# Protein abundance in human CFPAC-1 pancreatic cancer cells [1-347 of 2084]

CFPAC-1 is a human pancreatic ductal adenocarcinoma cell line derived from a metastasis. Cultured cells were lysed in urea, digested with trypsin and analysed by label-free mass spectrometry to estimate the amount of each protein in the whole-cell lysate.

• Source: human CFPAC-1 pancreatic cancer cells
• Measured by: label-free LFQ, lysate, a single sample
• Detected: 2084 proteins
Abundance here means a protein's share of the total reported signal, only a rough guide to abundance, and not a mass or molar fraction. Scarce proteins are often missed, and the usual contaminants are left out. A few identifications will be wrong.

• ACTG1 | 59000 ppm
• KRT8 | 29000 ppm
• ANXA2/ANXA2P2 | 28000 ppm
• ENO1 | 27000 ppm
• PKM/PKLR | 25000 ppm
• VIM/PRPH/DES/… | 17000 ppm
• GAPDH | 15000 ppm
• TGM2/TGM5/TGM4 | 14000 ppm
• TUBA1B/TUBA4B | 13000 ppm
• EEF1A1/EEF1A1P5 | 11000 ppm
• H2BC21/H2BC11/H2BC3/… | 11000 ppm
• HSP90AA1/HSP90AA5P/HSP90AA2P/… | 11000 ppm
• ACTN4/ACTN3 | 11000 ppm
• ALDOA | 10000 ppm
• TUBB4B | 10000 ppm
• KRT18 | 9800 ppm
• MYH9/ACIN1/MYH7/… | 9200 ppm
• EZR | 9100 ppm
• FLNA | 9000 ppm
• LDHA/LDHAL6A | 8300 ppm
• LMNA/SPATA1 | 8300 ppm
• PLEC | 7900 ppm
• AHNAK/NRIP1 | 7900 ppm
• PPIA/PPIAL4F/PPIAL4C/… | 7400 ppm
• S100A6 | 6700 ppm
• PGK1 | 6700 ppm
• TMSB4X | 6700 ppm
• CFL1 | 6100 ppm
• YWHAZ | 6000 ppm
• HSPA8 | 5900 ppm
• FLNB | 5900 ppm
• TAGLN2 | 5900 ppm
• KRT7 | 5700 ppm
• NME2/NME2P1 | 5400 ppm
• HSP90B1 | 5400 ppm
• HSP90AB1/HSP90AB3P | 5200 ppm
• PRDX1 | 5200 ppm
• HSPD1 | 5100 ppm
• FASN | 4900 ppm
• PFN1 | 4800 ppm
• ANXA1 | 4600 ppm
• S100A11 | 4600 ppm
• CSE1L | 4300 ppm
• HSPA5 | 4300 ppm
• PDIA3 | 4200 ppm
• CALM3/CALM2/CALM1/… | 4200 ppm
• TPI1 | 4100 ppm
• HNRNPA2B1 | 3900 ppm
• EEF2 | 3900 ppm
• CLIC1 | 3800 ppm
• H2AX | 3600 ppm
• PYGB | 3600 ppm
• NPM1 | 3500 ppm
• HSPA1A/HSPA1B | 3400 ppm
• P4HB | 3300 ppm
• NCL | 3200 ppm
• MSN | 3100 ppm
• TUBB/TUBB8B | 3100 ppm
• HNRNPK | 3000 ppm
• TPM3 | 3000 ppm
• VCL | 3000 ppm
• YWHAE | 2900 ppm
• MYOF | 2900 ppm
• ANXA3 | 2800 ppm
• H2AC7 | 2800 ppm
• CLTC | 2800 ppm
• ACTA2/ACTG2 | 2700 ppm
• LDHB | 2600 ppm
• CALR | 2500 ppm
• TKT | 2500 ppm
• GSTP1 | 2500 ppm
• ATP5F1A | 2500 ppm
• PDIA4 | 2400 ppm
• ACTN1/ACTN2 | 2400 ppm
• HNRNPA1 | 2300 ppm
• ALDH1A3 | 2300 ppm
• HSPA9 | 2200 ppm
• H4C1 | 2200 ppm
• UGDH | 2100 ppm
• ATP5F1B | 2100 ppm
• ANXA5 | 2100 ppm
• MYL6 | 2000 ppm
• HNRNPC | 2000 ppm
• MDH2 | 2000 ppm
• SPTAN1 | 2000 ppm
• ACTB/ACTBL2/POTEKP | 2000 ppm
• SPTBN1 | 2000 ppm
• LASP1 | 2000 ppm
• PGAM1/PGAM2/PGAM4 | 1900 ppm
• GDI2 | 1900 ppm
• UBA1 | 1900 ppm
• EEF1G | 1900 ppm
• PARK7 | 1800 ppm
• RACK1 | 1800 ppm
• PTMA | 1800 ppm
• DYNC1H1 | 1800 ppm
• CAP1 | 1800 ppm
• ANXA4 | 1800 ppm
• H2BC4/H2BC12/H2BC14/… | 1700 ppm
• PDIA6 | 1700 ppm
• RAN | 1700 ppm
• MTHFD1 | 1700 ppm
• VCP | 1700 ppm
• COTL1 | 1600 ppm
• HSPE1 | 1600 ppm
• PPIB | 1600 ppm
• PRDX6 | 1600 ppm
• HNRNPU | 1600 ppm
• WDR1 | 1500 ppm
• H3-3A | 1500 ppm
• VDAC1 | 1500 ppm
• PFKP | 1400 ppm
• XRCC5 | 1400 ppm
• PGD | 1400 ppm
• PPA1 | 1400 ppm
• SLC25A6 | 1400 ppm
• LMNB1 | 1400 ppm
• IQGAP1 | 1400 ppm
• GPI/SIX5 | 1400 ppm
• EIF4A1 | 1400 ppm
• G6PD | 1400 ppm
• RPS3 | 1300 ppm
• KPNB1 | 1300 ppm
• HNRNPD | 1300 ppm
• RPL4 | 1300 ppm
• STIP1 | 1300 ppm
• PTBP1 | 1300 ppm
• PABPC1/PABPC3/PABPC1L/… | 1300 ppm
• EIF5A/EIF5AL1/EIF5A2 | 1300 ppm
• ACLY | 1300 ppm
• LGALS1 | 1200 ppm
• HSPA4 | 1200 ppm
• CCT8 | 1200 ppm
• MIF | 1200 ppm
• RPLP2/RPLP1 | 1200 ppm
• HNRNPH1 | 1200 ppm
• MYL12A/MYL12B | 1200 ppm
• AGR2 | 1200 ppm
• RPSA | 1200 ppm
• CCT2 | 1200 ppm
• HNRNPM | 1200 ppm
• EEF1D | 1200 ppm
• PAICS | 1200 ppm
• HNRNPL | 1200 ppm
• RPS3A | 1100 ppm
• ALDH1A1 | 1100 ppm
• AHCY | 1100 ppm
• RPS8 | 1100 ppm
• SQOR | 1100 ppm
• SFPQ | 1100 ppm
• ITGB1 | 1100 ppm
• SFN | 1100 ppm
• CCT6A | 1100 ppm
• RPS7 | 1100 ppm
• NPEPPS/NPEPPSL1 | 1100 ppm
• ATIC | 1100 ppm
• YWHAB | 1100 ppm
• RPL3/RPL3L | 1000 ppm
• PDLIM1 | 1000 ppm
• STMN1/STMN4/SREBF1 | 1000 ppm
• PA2G4 | 1000 ppm
• JUP | 1000 ppm
• XRCC6 | 1000 ppm
• RPL12 | 1000 ppm
• ANXA10 | 1000 ppm
• MVP | 970 ppm
• TXN | 970 ppm
• CAPN2/CAPN9 | 960 ppm
• GANAB | 960 ppm
• YWHAQ | 950 ppm
• PRKDC | 950 ppm
• RPS12 | 950 ppm
• MDH1 | 940 ppm
• RPS2 | 940 ppm
• CCT5 | 930 ppm
• PSME2 | 930 ppm
• DHX9 | 930 ppm
• VDAC2 | 920 ppm
• CCT7 | 920 ppm
• ASPH | 920 ppm
• YWHAG | 920 ppm
• RPLP0/RPLP0P6 | 920 ppm
• TALDO1 | 910 ppm
• PREP | 910 ppm
• TMSB10/TMSB4Y | 900 ppm
• MATR3 | 890 ppm
• ATP1A1/ATP1A3/ATP1A4/… | 890 ppm
• PRDX3 | 890 ppm
• S100A10 | 880 ppm
• PLAU | 880 ppm
• RPS4X | 870 ppm
• RPL6 | 860 ppm
• RPL7 | 860 ppm
• PCBP2 | 850 ppm
• ERO1A/ERO1B | 840 ppm
• RPS9 | 840 ppm
• LGALS3 | 830 ppm
• TCP1 | 820 ppm
• CCT3 | 810 ppm
• DDX39B | 800 ppm
• RPS5 | 800 ppm
• IDH1 | 790 ppm
• CTNNA1/CTNNA2/CTNNA3 | 790 ppm
• ITGB4 | 790 ppm
• SERPINB5 | 790 ppm
• MT2A/MT1G/MT1H/… | 780 ppm
• CCT4 | 780 ppm
• ANXA11/ANXA13 | 780 ppm
• PSAP | 770 ppm
• TUFM | 770 ppm
• FSCN1 | 760 ppm
• CAPZB | 760 ppm
• HYOU1/TEX15 | 750 ppm
• RPS27A/UBA52/UBB/… | 750 ppm
• DSTN | 750 ppm
• HNRNPA3 | 740 ppm
• NAMPT | 740 ppm
• PPP2R1A | 730 ppm
• SYNCRIP | 730 ppm
• GLUD1/GLUD2 | 730 ppm
• HNRNPF | 730 ppm
• TJP1 | 730 ppm
• DDX5 | 730 ppm
• RPL5 | 720 ppm
• SND1 | 720 ppm
• AARS1 | 720 ppm
• ARHGDIA | 720 ppm
• RPL7A | 720 ppm
• PSME1 | 710 ppm
• CANX | 700 ppm
• PCNA | 700 ppm
• EPRS1 | 700 ppm
• NNMT | 700 ppm
• RPLP1 | 690 ppm
• LRPPRC | 680 ppm
• EEF1B2 | 680 ppm
• WARS1 | 680 ppm
• HLA-A/HLA-F | 680 ppm
• CAPNS1/CAPNS2 | 670 ppm
• SOD1 | 670 ppm
• RPS18 | 670 ppm
• PHB1 | 660 ppm
• PSMA1 | 660 ppm
• CTNND1 | 660 ppm
• NQO1 | 650 ppm
• ARF4 | 640 ppm
• GART | 640 ppm
• TUBB2B | 640 ppm
• PCBP1 | 640 ppm
• HMGB1/HMGB1P1 | 640 ppm
• RBMX/RBMXL2/RCOR2/… | 630 ppm
• TLN1 | 630 ppm
• APRT | 630 ppm
• RPS19 | 620 ppm
• SRSF1 | 620 ppm
• GSTO1 | 610 ppm
• ALCAM | 610 ppm
• PPP1CA | 610 ppm
• PLS3 | 610 ppm
• AKR1B10 | 610 ppm
• RPL22 | 600 ppm
• RUVBL2 | 590 ppm
• RAB1A/RAB15 | 590 ppm
• RHOA | 580 ppm
• PSMA6 | 570 ppm
• RPN1 | 570 ppm
• RPS6 | 570 ppm
• RPL11 | 570 ppm
• TTLL12 | 570 ppm
• PLIN3 | 570 ppm
• PSMA4 | 560 ppm
• CMPK1 | 560 ppm
• INF2 | 560 ppm
• PGM1 | 550 ppm
• SUPT16H | 550 ppm
• CAPZA1 | 550 ppm
• H1-4 | 550 ppm
• SEPTIN9 | 540 ppm
• AHSA1 | 540 ppm
• LAMB3 | 540 ppm
• RAB11B/RAB11A | 540 ppm
• CAST | 540 ppm
• EIF2S1 | 530 ppm
• AHNAK2 | 530 ppm
• COPB2 | 530 ppm
• RPL15 | 530 ppm
• RUVBL1 | 530 ppm
• ANP32A/ANP32D/ANP32CP | 530 ppm
• VARS1 | 520 ppm
• AKR1C1/AKR1C4 | 520 ppm
• PTGES3 | 520 ppm
• TBCA | 520 ppm
• PLS1 | 520 ppm
• HADHA | 520 ppm
• COPA | 520 ppm
• CAND1/CAND2 | 510 ppm
• RPS13 | 510 ppm
• ECHS1 | 510 ppm
• TXNDC5 | 510 ppm
• RPL13 | 510 ppm
• CRABP2/CRABP1 | 510 ppm
• YWHAH | 500 ppm
• ADK | 500 ppm
• RPS25 | 500 ppm
• UBE2V1 | 500 ppm
• YBX1 | 500 ppm
• SLC25A5 | 500 ppm
• ETFA | 490 ppm
• RPS11 | 490 ppm
• PSMD2 | 490 ppm
• PRDX5 | 490 ppm
• TPM4 | 490 ppm
• RPL10/RPL10L | 490 ppm
• COPG1 | 480 ppm
• RPL13A/RPL13AP3 | 480 ppm
• RPL10A | 480 ppm
• PSMA5 | 480 ppm
• RPL8 | 470 ppm
• FUBP1 | 470 ppm
• ATP2A2/ATP2A1/ATP2A3 | 470 ppm
• EIF4G1 | 470 ppm
• RRBP1 | 470 ppm
• EIF4H | 470 ppm
• TARS1/TARS3 | 470 ppm
• SRI | 470 ppm
• RPL18A | 470 ppm
• NONO | 460 ppm
• TFRC/TFR2 | 460 ppm
• GOT2 | 460 ppm
• EIF3A | 460 ppm
• RPL28 | 450 ppm
• CTTN | 450 ppm
• EFTUD2 | 450 ppm
• CAPG | 450 ppm
• SET | 450 ppm
• SRSF3 | 440 ppm
• ITGA6 | 440 ppm
• CBR1 | 440 ppm
• ERP29 | 440 ppm
• SLC25A3 | 430 ppm
• TRMT112 | 430 ppm
• PDLIM5 | 430 ppm
• PSMA7/PSMA8 | 430 ppm
• RPL18 | 430 ppm
• ACTR3/ACTR3B/ACTR3C | 430 ppm
• RNH1 | 430 ppm
• RPL23A/ZNF622 | 430 ppm

Transglutaminase 2 ranks unusually high, among the ten most abundant proteins, alongside annexin A2 and pyruvate kinase. Epithelial keratins 8, 18 and 7 and the S100 proteins A6 and A11 are prominent.